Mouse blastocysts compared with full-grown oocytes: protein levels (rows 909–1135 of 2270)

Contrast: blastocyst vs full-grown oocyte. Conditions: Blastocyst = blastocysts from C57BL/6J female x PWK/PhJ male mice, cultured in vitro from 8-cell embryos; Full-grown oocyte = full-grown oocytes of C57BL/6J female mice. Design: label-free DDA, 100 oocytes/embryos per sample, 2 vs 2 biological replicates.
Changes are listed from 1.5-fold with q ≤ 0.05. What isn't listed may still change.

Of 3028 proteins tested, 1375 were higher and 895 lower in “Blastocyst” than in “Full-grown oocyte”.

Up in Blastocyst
Csrp1 (Cysteine and glycine-rich protein 1): 5-fold; Rplp2 (Large ribosomal subunit protein P2): 5-fold; Rpl6 (Large ribosomal subunit protein eL6): 4.9-fold; Rps8 (Small ribosomal subunit protein eS8): 4.9-fold; Gss (Glutathione synthetase): 4.9-fold; Tpm3 (Tropomyosin alpha-3 chain): 4.9-fold; Rbpms (RNA-binding protein with multiple splicing): 4.9-fold; Rpl24 (Large ribosomal subunit protein eL24): 4.8-fold; Prpf8 (Pre-mRNA-processing-splicing factor 8): 4.8-fold; Rangap1 (Ran GTPase-activating protein 1): 4.8-fold; Aldh1l1 (Cytosolic 10-formyltetrahydrofolate dehydrogenase): 4.8-fold; Mccc1 (Methylcrotonoyl-CoA carboxylase subunit alpha, mitochondrial): 4.8-fold; Cdc123 (Translation initiation factor eIF2 assembly protein): 4.8-fold; Ddx39b (Spliceosome RNA helicase Ddx39b): 4.8-fold; Snrpf (Small nuclear ribonucleoprotein F): 4.8-fold; Mcm5 (DNA replication licensing factor MCM5): 4.8-fold; Snrpd2 (Small nuclear ribonucleoprotein Sm D2): 4.8-fold; Rps28 (Small ribosomal subunit protein eS28): 4.8-fold; Hmgb2 (High mobility group protein B2): 4.8-fold; Rpl12 (Large ribosomal subunit protein uL11): 4.7-fold; Rpl30 (Large ribosomal subunit protein eL30): 4.7-fold; Rpl13a (Large ribosomal subunit protein uL13): 4.7-fold; Pla2g15 (Lysosomal phospholipase A and acyltransferase): 4.7-fold; Hmbs (Porphobilinogen deaminase): 4.7-fold.
Rpl5 (Large ribosomal subunit protein uL18): 4.7-fold; Mcm3 (DNA replication licensing factor MCM3): 4.7-fold; Timm13 (Mitochondrial import inner membrane translocase subunit Tim13): 4.6-fold; Tnpo3 (Transportin-3): 4.6-fold; Mcm4 (DNA replication licensing factor MCM4): 4.6-fold; Vdac1 (Non-selective voltage-gated ion channel VDAC1): 4.6-fold; Lmna (Prelamin-A/C): 4.6-fold; Snrpe (Small nuclear ribonucleoprotein E): 4.6-fold; Bdh1 (D-beta-hydroxybutyrate dehydrogenase, mitochondrial): 4.6-fold; Fbp2 (Fructose-1,6-bisphosphatase isozyme 2): 4.6-fold; Hsp90ab1 (Heat shock protein HSP 90-beta): 4.5-fold; Lyar (Cell growth-regulating nucleolar protein): 4.5-fold; Rplp1 (Large ribosomal subunit protein P1): 4.5-fold; Atp1b1 (Sodium/potassium-transporting ATPase subunit beta-1): 4.5-fold; Ctsb (Cathepsin B): 4.5-fold; Pmpcb (Mitochondrial-processing peptidase subunit beta): 4.5-fold; Lrpprc (Leucine-rich PPR motif-containing protein, mitochondrial): 4.5-fold; Rpl3 (Large ribosomal subunit protein uL3): 4.5-fold; Sf3b4 (Splicing factor 3B subunit 4): 4.4-fold; Etfb (Electron transfer flavoprotein subunit beta): 4.4-fold; Rps4x (Small ribosomal subunit protein eS4): 4.4-fold; Dnaaf5 (Dynein axonemal assembly factor 5): 4.4-fold; Rpl21 (Large ribosomal subunit protein eL21): 4.4-fold; Nme1 (Nucleoside diphosphate kinase A): 4.4-fold.
Rps3a (Small ribosomal subunit protein eS1): 4.4-fold; Suclg1 (Succinate--CoA ligase [ADP/GDP-forming] subunit alpha, mitochondrial): 4.4-fold; Mcm2 (DNA replication licensing factor MCM2): 4.4-fold; Exosc4 (Exosome complex component RRP41): 4.4-fold; Serbp1 (SERPINE1 mRNA-binding protein 1): 4.4-fold; Dag1 (Dystroglycan 1): 4.4-fold; Plpbp (Pyridoxal phosphate homeostasis protein): 4.4-fold; Exosc2 (Exosome complex component RRP4): 4.3-fold; Rps6 (Small ribosomal subunit protein eS6): 4.3-fold; Rpsa (Small ribosomal subunit protein uS2): 4.3-fold; Rpl7a (Large ribosomal subunit protein eL8): 4.3-fold; Rpl10 (Large ribosomal subunit protein uL16): 4.3-fold; Naa25 (N-alpha-acetyltransferase 25, NatB auxiliary subunit): 4.3-fold; Rps25 (Small ribosomal subunit protein eS25): 4.3-fold; Rpl18a (Large ribosomal subunit protein eL20): 4.3-fold; Rps9 (Small ribosomal subunit protein uS4): 4.3-fold; Hnrnpa3 (Heterogeneous nuclear ribonucleoprotein A3): 4.3-fold; Gga1 (ADP-ribosylation factor-binding protein GGA1): 4.3-fold; Smchd1 (Structural maintenance of chromosomes flexible hinge domain-containing protein 1): 4.2-fold; Rps5 (Small ribosomal subunit protein uS7): 4.2-fold; Tprn (Taperin): 4.2-fold; Rpl23a (Large ribosomal subunit protein uL23): 4.2-fold; Rpl31 (Large ribosomal subunit protein eL31): 4.2-fold; Gar1 (H/ACA ribonucleoprotein complex subunit 1): 4.2-fold.
Rfc3 (Replication factor C subunit 3): 4.2-fold; Rpl27a (Large ribosomal subunit protein uL15): 4.1-fold; Gatad2a (Transcriptional repressor p66 alpha): 4.1-fold; Rpl14 (Large ribosomal subunit protein eL14): 4.1-fold.

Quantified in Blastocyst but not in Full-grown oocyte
Wdr3 (WD repeat-containing protein 3): 2/2 replicates; Uck2 (Uridine-cytidine kinase 2): 2/2 replicates; Dnmt3b (DNA (cytosine-5)-methyltransferase 3B): 2/2 replicates; Nop14 (Nucleolar protein 14): 2/2 replicates; Trmt6 (tRNA (adenine(58)-N(1))-methyltransferase non-catalytic subunit TRM6): 2/2 replicates; Plekhf1 (Pleckstrin homology domain-containing family F member 1): 2/2 replicates; Kifc1 (Kinesin-like protein KIFC1): 2/2 replicates; Nol9 (Polynucleotide 5'-hydroxyl-kinase NOL9): 2/2 replicates; Trmt61a (tRNA (adenine(58)-N(1))-methyltransferase catalytic subunit TRMT61A): 2/2 replicates; Brd4 (Bromodomain-containing protein 4): 2/2 replicates; Irf2bpl (Probable E3 ubiquitin-protein ligase IRF2BPL): 2/2 replicates; Myof (Myoferlin): 2/2 replicates; Tra2a (Transformer-2 protein homolog alpha): 2/2 replicates; Gnl2 (Nucleolar GTP-binding protein 2): 2/2 replicates.
Xab2 (Pre-mRNA-splicing factor SYF1): 2/2 replicates; Polr1d (DNA-directed RNA polymerases I and III subunit RPAC2): 2/2 replicates; Zfr (Zinc finger RNA-binding protein): 2/2 replicates; Krr1 (KRR1 small subunit processome component homolog): 2/2 replicates; Ddx54 (ATP-dependent RNA helicase DDX54): 2/2 replicates; Glyr1 (Cytokine-like nuclear factor N-PAC): 2/2 replicates; Dlg1 (Disks large homolog 1): 2/2 replicates; Hspbap1 (HSPB1-associated protein 1): 2/2 replicates; Chchd5 (Coiled-coil-helix-coiled-coil-helix domain-containing protein 5): 2/2 replicates; Ssu72 (RNA polymerase II subunit A C-terminal domain phosphatase SSU72): 2/2 replicates; Gba1 (Lysosomal acid glucosylceramidase): 2/2 replicates; Rrp9 (U3 small nucleolar RNA-interacting protein 2): 2/2 replicates; Pus7 (Pseudouridylate synthase 7 homolog): 2/2 replicates; Atrx (Transcriptional regulator ATRX): 2/2 replicates.
Gtf2f1 (General transcription factor IIF subunit 1): 2/2 replicates; Rbm28 (RNA-binding protein 28): 2/2 replicates; Rpia (Ribose-5-phosphate isomerase): 2/2 replicates; Bccip (BRCA2 and CDKN1A-interacting protein): 2/2 replicates; Psme1 (Proteasome activator complex subunit 1): 2/2 replicates; Dcaf13 (DDB1- and CUL4-associated factor 13): 2/2 replicates; Ddx20 (Probable ATP-dependent RNA helicase DDX20): 2/2 replicates; Nxf1 (Nuclear RNA export factor 1): 2/2 replicates; Trim24 (Transcription intermediary factor 1-alpha): 2/2 replicates; Thoc6 (THO complex subunit 6 homolog): 2/2 replicates; Sec23b (Protein transport protein Sec23B): 2/2 replicates; Ctdp1 (RNA polymerase II subunit A C-terminal domain phosphatase): 2/2 replicates; Srp14 (Signal recognition particle 14 kDa protein): 2/2 replicates; Swap70 (Switch-associated protein 70): 2/2 replicates.
Frg1 (Protein FRG1): 2/2 replicates; Nip7 (60S ribosome subunit biogenesis protein NIP7 homolog): 2/2 replicates; Pwp2 (Periodic tryptophan protein 2 homolog): 2/2 replicates; Zc3hav1 (Zinc finger CCCH-type antiviral protein 1): 2/2 replicates; Chtop (Chromatin target of PRMT1 protein): 2/2 replicates; Nol7 (U3 small nucleolar RNA-associated protein NOL7): 2/2 replicates; Zc3h11a (Zinc finger CCCH domain-containing protein 11A): 2/2 replicates; Bend3 (BEN domain-containing protein 3): 2/2 replicates; Tfap2a (Transcription factor AP-2-alpha): 2/2 replicates; Nle1 (Notchless protein homolog 1): 2/2 replicates; Hs1bp3 (HCLS1-binding protein 3): 2/2 replicates; Mta2 (Metastasis-associated protein MTA2): 2/2 replicates; Tle3 (Transducin-like enhancer protein 3): 2/2 replicates; Ppp4r3a (Serine/threonine-protein phosphatase 4 regulatory subunit 3A): 2/2 replicates.
Gtf2e1 (General transcription factor IIE subunit 1): 2/2 replicates; Timd2 (T-cell immunoglobulin and mucin domain-containing protein 2): 2/2 replicates; Jmjd6 (Bifunctional arginine demethylase and lysyl-hydroxylase JMJD6): 2/2 replicates; Smarcb1 (SWI/SNF-related matrix-associated actin-dependent regulator of chromatin subfamily B member 1): 2/2 replicates; Plbd2 (Putative phospholipase B-like 2): 2/2 replicates; Gatad2b (Transcriptional repressor p66-beta): 2/2 replicates; Rpf2 (Ribosome production factor 2 homolog): 2/2 replicates; Ints3 (Integrator complex subunit 3): 2/2 replicates; Trmt2a (tRNA (uracil-5-)-methyltransferase homolog A): 2/2 replicates; Tfeb (Transcription factor EB): 2/2 replicates; Prrc1 (Protein PRRC1): 2/2 replicates; Rreb1 (Ras-responsive element-binding protein 1): 2/2 replicates; Pmm1 (Phosphomannomutase 1): 2/2 replicates; Rpp30 (Ribonuclease P protein subunit p30): 2/2 replicates.
Wdr46 (WD repeat-containing protein 46): 2/2 replicates; Toe1 (Target of EGR1 protein 1): 2/2 replicates; Sp1 (Transcription factor Sp1): 2/2 replicates; Nudt4/Nudt11/Nudt10 (Diphosphoinositol polyphosphate phosphohydrolase 2): 2/2 replicates; Cwc15 (Spliceosome-associated protein CWC15 homolog): 2/2 replicates; Ppan (Suppressor of SWI4 1 homolog): 2/2 replicates.

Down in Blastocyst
Mif (Macrophage migration inhibitory factor): 4.6-fold; Ttc9c (Tetratricopeptide repeat protein 9C): 4.5-fold; Vac14 (Protein VAC14 homolog): 4.5-fold; Cyb5a (Cytochrome b5): 4.5-fold; Gfus (GDP-L-fucose synthase): 4.5-fold; Pdia4 (Protein disulfide-isomerase A4): 4.5-fold; Cdo1 (Cysteine dioxygenase type 1): 4.5-fold; Ube2s (Ubiquitin-conjugating enzyme E2 S): 4.5-fold; Hpcal1 (Hippocalcin-like protein 1): 4.5-fold; Aldh7a1 (Alpha-aminoadipic semialdehyde dehydrogenase): 4.5-fold; Pigt (GPI-anchor transamidase component PIGT): 4.4-fold; Pgs1 (CDP-diacylglycerol--glycerol-3-phosphate 3-phosphatidyltransferase, mitochondrial): 4.4-fold; Hspa5 (Endoplasmic reticulum chaperone BiP): 4.4-fold; Vps4a (Vacuolar protein sorting-associated protein 4A): 4.4-fold; Pdcd5 (Programmed cell death protein 5): 4.4-fold; Cops2 (COP9 signalosome complex subunit 2): 4.3-fold; Camk2g (Calcium/calmodulin-dependent protein kinase type II subunit gamma): 4.3-fold; Cab39l (Calcium-binding protein 39-like): 4.3-fold; Eefsec (Selenocysteine-specific elongation factor): 4.3-fold; Pex11b (Peroxisomal membrane protein 11B): 4.3-fold.
Gps1 (COP9 signalosome complex subunit 1): 4.3-fold; Wbp2 (WW domain-binding protein 2): 4.2-fold; Golga4 (Golgin subfamily A member 4): 4.2-fold; Rab1b (Ras-related protein Rab-1B): 4.2-fold; Higd1a (HIG1 domain family member 1A, mitochondrial): 4.2-fold; Stx5 (Syntaxin-5): 4.2-fold; Igbp1 (Immunoglobulin-binding protein 1): 4.2-fold; Cops3 (COP9 signalosome complex subunit 3): 4.2-fold; Acbd3 (Golgi resident protein GCP60): 4.2-fold; Fsd1 (Fibronectin type III and SPRY domain-containing protein 1): 4.2-fold; Lyplal1 (Lysophospholipase-like protein 1): 4.1-fold; Mvp (Major vault protein): 4.1-fold; Phpt1 (14 kDa phosphohistidine phosphatase): 4.1-fold; Gclm (Glutamate--cysteine ligase regulatory subunit): 4.1-fold; Hsd17b4 (Peroxisomal multifunctional enzyme type 2): 4.1-fold; Paip2b (Polyadenylate-binding protein-interacting protein 2B): 4-fold; Crym (Ketimine reductase mu-crystallin): 4-fold; Ywhaz (14-3-3 protein zeta/delta): 4-fold; Adk (Adenosine kinase): 4-fold; Pafah1b1 (Platelet-activating factor acetylhydrolase IB subunit beta): 4-fold.
Acsl4 (Long-chain-fatty-acid--CoA ligase 4): 4-fold; Rgn (Regucalcin): 4-fold; Gnas (Guanine nucleotide-binding protein G(s) subunit alpha isoforms short): 4-fold; Cks2 (Cyclin-dependent kinases regulatory subunit 2): 3.9-fold; Ecpas (Proteasome adapter and scaffold protein ECM29): 3.9-fold; Akr1a1 (Aldo-keto reductase family 1 member A1): 3.9-fold; Mms19 (MMS19 nucleotide excision repair protein homolog): 3.9-fold; Tubb2b (Tubulin beta-2B chain): 3.9-fold; Cops5 (COP9 signalosome complex subunit 5): 3.9-fold; Mtus1 (Microtubule-associated tumor suppressor 1 homolog): 3.8-fold; Parl (Presenilin-associated rhomboid-like protein, mitochondrial): 3.8-fold; Arl2 (ADP-ribosylation factor-like protein 2): 3.8-fold; Gnai3 (Guanine nucleotide-binding protein G(i) subunit alpha-3): 3.8-fold; Ndufaf7 (Protein arginine methyltransferase NDUFAF7, mitochondrial): 3.7-fold; Slc25a35 (Solute carrier family 25 member 35): 3.7-fold; Cryl1 (Lambda-crystallin homolog): 3.7-fold; Pam16 (Mitochondrial import inner membrane translocase subunit TIM16): 3.7-fold; Psmd9 (26S proteasome non-ATPase regulatory subunit 9): 3.7-fold; Pdia6 (Protein disulfide-isomerase A6): 3.7-fold; Haus5 (HAUS augmin-like complex subunit 5): 3.7-fold.
Bpgm (Bisphosphoglycerate mutase): 3.7-fold; Acsl1 (Long-chain-fatty-acid--CoA ligase 1): 3.7-fold; Mtfr1l (Mitochondrial fission regulator 1-like): 3.6-fold; Cops4 (COP9 signalosome complex subunit 4): 3.6-fold; Sh3bgrl3 (SH3 domain-binding glutamic acid-rich-like protein 3): 3.6-fold; Dicer1 (Endoribonuclease Dicer): 3.6-fold; Igf2bp3 (Insulin-like growth factor 2 mRNA-binding protein 3): 3.6-fold; Adprh (ADP-ribosylhydrolase ARH1): 3.6-fold; Surf4 (Surfeit locus protein 4): 3.6-fold; Psmd5 (26S proteasome non-ATPase regulatory subunit 5): 3.5-fold; Park7 (Parkinson disease protein 7 homolog): 3.5-fold; Sar1a (Small COPII coat GTPase SAR1A): 3.5-fold; Fam151a (Protein FAM151A): 3.5-fold; Ergic3 (Endoplasmic reticulum-Golgi intermediate compartment protein 3): 3.5-fold; Dusp12 (Dual specificity protein phosphatase 12): 3.5-fold.